## Peroxiredoxin (PRDX5) in Cavia porcellus [H0VZ77]

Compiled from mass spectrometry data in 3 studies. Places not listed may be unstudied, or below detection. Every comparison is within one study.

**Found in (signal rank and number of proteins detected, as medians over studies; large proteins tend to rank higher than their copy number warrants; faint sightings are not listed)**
cochlea  #220 of 1300 (1 study)
choroid  #1200 of 6700 (1 study)
sclera  #1300 of 6100 (1 study)
retina  #1800 of 6600 (1 study)

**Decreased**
aortic constriction plus isoproterenol heart failure vs sham control [left ventricle free wall of guinea pig hearts]: 1.4× (n=4)